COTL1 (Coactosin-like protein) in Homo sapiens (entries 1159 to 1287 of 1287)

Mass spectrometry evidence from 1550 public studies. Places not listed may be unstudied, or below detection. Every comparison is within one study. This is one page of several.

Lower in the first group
- human neocortex-derived neuroepithelial stem cell cultures; 60 days of differentiation vs undifferentiated stem cells: 2.9× (n=3)
- human neocortex-derived neuroepithelial stem cell cultures; 90 days of differentiation vs undifferentiated stem cells: 2.2× (n=3)
- adipocytes differentiated in culture from stromal vascular fraction cells of human subcutaneous adipose tissue; rosiglitazone vs solvent control: 1.5× (n=7)
- culture medium of human HaCaT keratinocytes; V8 protease (24 h) vs vehicle control: 5.9× (n=5)
- human HAP1 cells; IFNα2a vs untreated, in USP18 knockout: 1.6× (n=3)
- human HCT116 colorectal cancer cells; CSC-enriched spheroids in serum-free 3D culture vs adherent parental cells in serum-containing medium: 1.8× (n=3)
- human HEK293 cells; ATP5F1B knockout vs wild type: 1.5× (n=3)
- human HEK293T cells; chronic heat stress 39 °C for 4 days vs 37 °C, wild type: 1.6× (n=3)
- human HEK293T cells; cPDS vs untreated: 1.8× (n=5)
- immature hepatocytes (day 16 of differentiation) derived from human embryonic stem cells; HNF4A DNA-binding domain deletion vs wild type, at day 16: 1.5× (n=4)
- human HepG2 cells; JMJD5 knockout vs wild type: 1.8× (n=3)
- human HFF-1 foreskin fibroblasts; HCMV infection (48 h) vs mock, in ZAP knockout cells: 1.6× (n=4)
- human HFF-1 foreskin fibroblasts; HCMV infection (72 h) vs mock, in ZAP knockout cells: 1.8× (n=4)
- human HFFF-TERT fibroblasts; MG132 (from 2 h after infection) vs no MG132, in vaccinia virus infection at 12 h: 1.4× (n=3)
- human Huh7 hepatoma cells; MERS-CoV infection (24 h) vs mock: 1.4× (n=3)
- day-12 induced neurons derived from human H9 embryonic stem cells; FAM134A/B/C, TEX264 and CCPG1 quintuple knockout vs wild type: 1.3× (n=3)
- day-12 induced neurons derived from human H9 embryonic stem cells; ATG12 knockout vs wild type: 1.4× (n=3)
- human induced pluripotent stem cells 201B7 vs human dermal fibroblasts HDF1388 in culture; iPSC 201B7 vs parental dermal fibroblasts: 2.4× (n=3)
- human iPSC-derived cardiomyocytes; day 60 vs day 5 of maturation, wild type: 2.2× (n=3)
- human induced pluripotent stem cells differentiated into keratinocytes in culture; passage 0 vs day 17 of differentiation: 2.3× (n=5)
- human iPSC-derived (KOLF2.1J) neurons differentiated for 21 days; HSV-1 (MOI 1, 5 days) vs mock infection: 1.5× (n=3)
- human Ff-I01 iPSCs differentiated into hepatocyte-like cells in 2D culture; day 4 of differentiation vs day 0 iPSCs: 1.6× (n=2)
- human Ff-I01 iPSCs differentiated into hepatocyte-like cells in 2D culture; day 7 of differentiation vs day 0 iPSCs: 7× (n=3)
- human Ff-I01 iPSCs differentiated into hepatocyte-like cells in 2D culture; day 9 of differentiation vs day 0 iPSCs: 8.8× (n=3)
- human Ff-I01 iPSCs differentiated into hepatocyte-like cells in 2D culture; day 11 of differentiation vs day 0 iPSCs: 11× (n=3); this study has 3 more such comparisons
- human K562 cells; HSP90beta knockout vs empty vector: 3.7× (n=5)
- lysosomes isolated by Lyso-IP from human K562 CRISPRi cells (total lysosomal extract); ATP6V1E1 knockdown vs non-targeting control: 1.4× (n=3)
- human K562 chronic myeloid leukemia cells and their imatinib-resistant derivative ImR; imatinib-resistant ImR vs parental K562, both drug-free: 3.1× (n=4)
- adjacent non-tumour kidney tissue from patients with chromophobe renal cell carcinoma; chromophobe renal cell carcinoma tumour vs adjacent healthy kidney tissue: 4.8× (n=10)
- immortalized human KM155C25 skeletal muscle satellite cells; differentiation day 3 (72 h) vs proliferating myoblasts (day -1): 1.5× (n=3)
- immortalized human KM155C25 skeletal muscle satellite cells; differentiation day 4 (96 h) vs proliferating myoblasts (day -1): 1.6× (n=3)
- fresh-frozen tumour tissue from patients with liver or bile duct cancers; hepatocellular carcinoma vs intrahepatic cholangiocarcinoma on normal liver: 3.8× (n=6)
- human LNCaP prostate cancer cells vs human RWPE-1 benign prostate epithelial cells; LNCaP prostate cancer cells vs benign RWPE-1 cells, both in MEM: 3.2× (n=3)
- monocyte-derived myeloid cells from healthy human blood donors vs monocytes from healthy human blood donors; M1 macrophages vs monocytes: 3.8× (n=3)
- monocyte-derived myeloid cells from healthy human blood donors vs monocytes from healthy human blood donors; M2 macrophages vs monocytes: 3× (n=3)
- human MCF7 breast cancer cells; long-term estrogen deprivation vs parental regular medium: 1.6× (n=3)
- single human MDA cells; fixed for 24 h (1) vs fresh: 1.6× (n=19)
- human MO3.13 oligodendroglial cell line; PMA vs untreated: 1.8× (n=3)
- primary human myotubes differentiated in culture from skeletal muscle myoblasts in serum-free medium; IGF1 supplementation vs none, day 3 of differentiation: 1.6× (n=4)
- primary human myotubes differentiated in culture from skeletal muscle myoblasts in serum-free medium; IGF1 supplementation vs none, day 5 of differentiation: 1.6× (n=4)
- primary human myotubes differentiated in culture from skeletal muscle myoblasts in serum-free medium; IGF1 supplementation vs none, day 9 of differentiation: 1.5× (n=4)
- primary human myotubes differentiated in culture from skeletal muscle myoblasts in serum-free medium; day 10 vs day 1 of differentiation, without IGF1: 1.6× (n=4)
- primary human myotubes differentiated in culture from skeletal muscle myoblasts in serum-free medium; day 10 vs day 1 of differentiation, with IGF1: 1.9× (n=4)
- human OCI-Ly8 diffuse large B cell lymphoma cells; DOT1L inhibitor plus EZH2 inhibitor vs DMSO: 1.8× (n=4)
- human PaTu-8902 pancreatic cancer cells; 5 uM brequinar (24 h) vs DMSO: 1.4× (n=3)
- human PaTu-8902 pancreatic cancer cells; 500 nM brequinar (7 days) vs DMSO: 1.5× (n=3)
- single human PC3 prostate cancer cells; cisplatin-induced drug-resistant cells vs parental: 1.6× (n=72)
- human ReNcell neural stem cells differentiated into neurons; day 8 vs day 0 of neuronal induction, 3D culture: 1.5× (n=2)
- human ReNcell neural stem cells differentiated into neurons; day 18 vs day 0 of neuronal induction, 3D culture: 2.1× (n=2)
- human SH-SY5Y neuroblastoma cells; differentiated vs undifferentiated, wild type: 1.6× (n=3)
- human SK-N-BE2 neuroblastoma cells expressing Cas9; MPP8 knockout vs non-targeting control: 1.7× (n=3)
- formalin-fixed paraffin-embedded soft tissue sarcoma tumours from patients; leiomyosarcoma vs undifferentiated pleomorphic sarcoma: 1.7× (n=10)
- formalin-fixed paraffin-embedded soft tissue sarcoma tumours from patients; synovial sarcoma vs undifferentiated pleomorphic sarcoma: 2.5× (n=8)
- human SW620 colorectal adenocarcinoma cells vs human SW480 colorectal adenocarcinoma cells; SW620 vs SW480 cells: 2.2× (n=3)
- in vitro stimulated primary human T cells; chronic vs acute stimulation at day 6: 2.1× (n=3)
- in vitro stimulated primary human T cells; chronic vs acute stimulation at day 8: 2.5× (n=3)
- culture supernatant of human U937 cells; TNF plus Smac mimetic plus IDN-6556 (3 h) vs untreated: 2× (n=4)
- culture supernatant of human U937 cells; TNF plus Smac mimetic plus IDN-6556 (7 h) vs untreated: 2.5× (n=4)

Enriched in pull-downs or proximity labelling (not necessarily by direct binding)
- streptavidin pull-downs from human A2780 ovarian cancer cells expressing mycBirA*; mycBirA*-Rab25 vs mycBirA* alone: 2.4× (n=4)
- APEX2 proximity-labelling streptavidin pull-downs from human HEK293 Flp-In T-REx cells; APEX2-ULK1 vs APEX2 alone, both with FIP200 siRNA: 3.2× (n=3)
- streptavidin pull-downs of APEX2-labelled proteins from human HEK293 cells expressing APEX2-fused constructs; wild-type TTP-APEX2 pull-down vs GFP-APEX2 pull-down: 2.5× (n=3)
- streptavidin pull-downs of biotinylated proteins from human MRC-5/hTERT lung fibroblasts expressing TurboID fusions; IFNAR1-TurboID vs Lyn11-GFP-TurboID, no IFN-α2: 3.8× (n=2)
- streptavidin pull-downs of biotinylated proteins from human MRC-5/hTERT lung fibroblasts expressing TurboID fusions; IFNAR1-TurboID vs Lyn11-GFP-TurboID, both with IFN-α2 for 60 min: 4.1× (n=3)
- streptavidin pull-downs of biotinylated proteins from human MRC-5/hTERT lung fibroblasts expressing TurboID fusions; IRF9-TurboID vs TurboID-GFP, both with IFN-α2 for 120 min: 4.7× (n=3)
- streptavidin pull-downs of biotinylated proteins from human MRC-5/hTERT lung fibroblasts expressing TurboID fusions; STAT1-TurboID vs TurboID-GFP, both with IFN-α2 for 120 min: 8.5× (n=3)
- streptavidin pull-downs from patient-derived glioblastoma culture U3017MG; surface-biotinylated capture vs control capture, hypoxia: quantified only in Surface hypoxia (n=3)
- streptavidin pull-downs from human U87MG glioma cells; surface-biotinylated capture vs control capture, normoxia: 5.6× (n=3)
- streptavidin pull-downs from human U87MG glioma cells; surface-biotinylated capture vs control capture, hypoxia: 5.7× (n=3)

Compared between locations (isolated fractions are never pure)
- Homo sapiens; embryonal carcinoma cells vs foreskin fibroblasts: 2.9× lower (n=3)
- guanidine-HCl extracts of thoracic aortic aneurysm tissue from patients; anion exchange late peak vs protein extract: 10× lower (n=4)
- guanidine-HCl extracts of thoracic aortic aneurysm tissue from patients; heparin cation exchange peak vs protein extract: 7.1× lower (n=4)
- extracellular vesicles isolated by density gradient from postmortem brain tissue of individuals with Alzheimer's disease; density fraction 4 (endo-lysosomal-enriched EVs) vs fraction 1 (plasma membrane-enriched EVs): 1.8× lower (n=8)
- extracellular vesicles isolated by density gradient from postmortem brain tissue of individuals with Alzheimer's disease; density fraction 7 (mitochondria-enriched EVs) vs fraction 4 (endo-lysosomal-enriched EVs): 1.9× lower (n=8)
- extracellular vesicles isolated by density gradient from postmortem brain tissue of individuals with Alzheimer's disease; density fraction 8 vs fraction 1: 3× lower (n=5)
- archival FFPE triple-negative breast cancer tissue, laser-microdissected cellular neighborhoods; immune-enriched vs tumor-enriched cellular neighborhood: 6.9× higher (n=4)
- FACS-sorted T cell populations from peripheral blood of healthy adult volunteers; MAIT cells vs non-MAIT CD3+ T cells: 5.4× lower (n=3)
- FACS-sorted T cell populations from peripheral blood of healthy adult volunteers; MAIT cells vs non-MAIT CD8+ T cells: 5.2× lower (n=3)
- Homo sapiens CD4+ T cells; nucleus vs cytosol, resting cells: 6.1× lower (n=3)
- Homo sapiens CD4+ T cells; membrane/organelle fraction vs cytosol, resting cells: 4.2× lower (n=3)
- cortical brain tissue of healthy adult humans; isolated cerebral vessels vs bulk cortical tissue: 12× lower (n=4)
- FACS-sorted cells from human cerebral organoids carrying a DCX-YFP reporter; DCX-YFP positive vs negative cells, time point 2: 2.6× higher (n=3)
- Homo sapiens cerebrospinal fluid; extracellular vesicles vs input CSF: 2.7× lower (n=2, technical repeats)
- microdissected layers of human developing neocortex; cortical plate vs ventricular zone: 4.8× higher (n=4, technical repeats)
- Homo sapiens; cultured fibroblasts vs cultured keratinocytes: 5.1× higher (n=5)
- Homo sapiens; embryonic stem cells vs foreskin fibroblasts: 4.5× lower (n=3)
- Homo sapiens; fibroblasts vs embryonic stem cells: 2.2× lower (n=3)
- laser-capture microdissected formalin-fixed lung tissue from humans; fibroblastic foci vs IPF alveoli: 7.4× higher (n=12)
- Homo sapiens; fibroblasts vs iPSCs: 3.1× higher (n=3)
- Homo sapiens; foreskin fibroblasts vs H9 embryonic stem cells: 2.3× higher (n=3)
- Homo sapiens; foreskin fibroblasts vs HS980 embryonic stem cells: 2× higher (n=3)
- Homo sapiens foreskin fibroblasts; nuclear vs cytoplasmic fraction, mock-infected: 7.7× lower (n=3)
- Homo sapiens; HCT116 vs HCT15 cells, both with BSA vehicle: 2× higher (n=6)
- Homo sapiens HEK293F cells; nuclear fraction vs cytoplasmic fraction: quantified only in cytoplasm input (n=4)
- human HEK293T cells expressing cleavable epitope-tagged REEP5; microsomes vs cell lysate: 1.7× lower (n=3)
- human HEK293T cells expressing cleavable epitope-tagged SEC61b; microsomes vs cell lysate: 1.9× lower (n=3)
- Homo sapiens; hepatic stellate cells vs hepatocytes: 23× higher (n=3)
- Homo sapiens; HepG2 cells vs PH5CH hepatocytes: 3.7× lower (n=3)
- Homo sapiens; HT-29 cells vs iPSCs: 1.4× higher (n=3)
- Homo sapiens; Huh-7 Lunet hepatoma cells vs HEK293 cells: quantified only in HEK293 (n=4)
- Homo sapiens; HUVECs vs iPSCs: 3.2× higher (n=3)
- Homo sapiens; KURAMOCHI vs OVSAHO cells: 3.7× higher (n=6)
- Homo sapiens; KURAMOCHI vs NIHOVCAR3 cells: 2.8× higher (n=6)
- Homo sapiens; KURAMOCHI vs CAOV3 cells: 1.8× higher (n=6)
- sorted cells of the IDH1-mutant astrocytoma-derived line LGG275 after growth factor withdrawal; CD44-negative GLAST-negative oligodendrocyte-like cells vs CD44-positive GLAST-positive astrocyte-like cells: 1.7× lower (n=3)
- Homo sapiens; liver sinusoidal endothelial cells vs hepatocytes: 51× higher (n=3)
- Homo sapiens; low-density vs normal-density neutrophils, both from G-CSF-treated donors: 2.3× lower (n=6)
- extracellular vesicles from human MDA-MB-231 breast cancer cells; MoVes vs small EVs: 5.1× higher (n=3)
- Homo sapiens; monocytes vs CD8+ T cells: 2.1× higher (n=4)
- human neural stem cells; nucleus vs whole cell input: 2.1× lower (n=4)
- human neural stem cells; nucleus vs cytosol: 1.9× lower (n=4)
- Homo sapiens; hSYN1::dTomato+ neurons vs SOX2::EGFP+ progenitors at day 40: 1.5× higher (n=3)
- Homo sapiens; hSYN1::dTomato+ neurons vs SOX2::EGFP+ progenitors at day 60: 1.7× higher (n=3)
- Homo sapiens; hSYN1::dTomato+ neurons vs SOX2::EGFP+ progenitors at day 90: 1.9× higher (n=3)
- Homo sapiens; hSYN1::dTomato+ neurons vs SOX2::EGFP+ progenitors at day 120: 2.2× higher (n=3)
- Homo sapiens; islets vs exocrine tissue, non-pregnant: 2× higher (n=6)
- Homo sapiens; stroma vs tumor epithelium: 1.5× higher (n=15)
- Homo sapiens; PC3 vs 22RV1 cells, both vehicle controls in full medium: 7.5× higher (n=2)
- Homo sapiens; SCC-25 cells vs HSC-6 cells: 1.9× lower (n=3)
- human SW620 colorectal cancer cells; small extracellular vesicles vs cell lysate: 1.8× higher (n=3)
- human SW620 colorectal cancer cells; large extracellular vesicles vs cell lysate: 2.1× higher (n=3)
- Homo sapiens trophectoderm stem cells; extracellular vesicles vs whole cell lysate: 3.6× higher (n=6)
- laser-microdissected formalin-fixed post-mortem human brain tissue; white matter vs cortex in control brain: 3.3× higher (n=3)

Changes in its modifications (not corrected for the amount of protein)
- K7 acetylation (Q14019): human HAP1 cells; MS-275 (3 µM, 24 h) vs untreated: 1.4× higher (n=3)
- K98 acetylation (Q14019): human HAP1 cells; MS-275 (3 µM, 24 h) vs untreated: 1.4× higher (n=3)
- T141 phosphorylation (Q14019): human HaCaT cells; 10% serum (10 min) vs untreated: 20× higher (n=4)
- T141 phosphorylation (Q14019): human retinal pigment epithelial cells; USP7 inhibitor (2 h) vs untreated: 1.4× higher (n=3)
- T141 phosphorylation (Q14019): human retinal pigment epithelial cells; USP7 inhibitor (4 h) vs untreated: 1.5× higher (n=2)
- T141 phosphorylation (Q14019): human retinal pigment epithelial cells; okadaic acid vs untreated: 1.9× higher (n=3)
- Y137 phosphotyrosine (Q14019): human TMD8 lymphoma cells expressing BTK; pirtobrutinib vs DMSO in BTK L528W cells: 1.5× higher (n=3)